**Metabolites identified in Komagataella phaffii yeast cells by HILIC LC-MS/MS**

Komagataella phaffii, formerly known as Pichia pastoris, is a methylotrophic yeast widely used to produce recombinant proteins. Cell extracts were separated on a zwitterionic HILIC column, which retains polar compounds such as amino acids. They were analysed in positive ion mode with fragment spectra collected for targeted inclusion lists and other ions. Compounds were named by matching their fragment spectra to reference libraries.

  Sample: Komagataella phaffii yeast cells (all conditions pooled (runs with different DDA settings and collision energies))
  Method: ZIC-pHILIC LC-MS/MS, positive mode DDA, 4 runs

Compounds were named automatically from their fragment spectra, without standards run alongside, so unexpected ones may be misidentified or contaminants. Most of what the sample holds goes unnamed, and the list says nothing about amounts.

| Name | Runs identified in |
| --- | --- |
| Arginine | 4/4 |
| Aspartic acid | 4/4 |
| Citrulline | 4/4 |
| Glutamic acid | 4/4 |
| Histidinol | 4/4 |
| Methionine | 4/4 |
| Methionine sulfoxide | 4/4 |
| Pantothenic acid | 4/4 |
| Glutamine | 2/4 |
| Glycerophosphocholine | 2/4 |
| N-Acetylglutamic acid | 2/4 |
| Spermidine | 2/4 |
| Tyrosine | 2/4 |

Several hits belong to the arginine biosynthesis route, which in fungi runs from glutamate through N-acetylglutamate and citrulline to arginine. Histidinol is the last intermediate before histidine in the histidine biosynthesis pathway. Methionine sulfoxide can arise from oxidation of methionine during sample handling, so it may not reflect levels inside the cells. The run counts come from technical repeats of the same material, acquired with different settings and collision energies, not from independent cultures.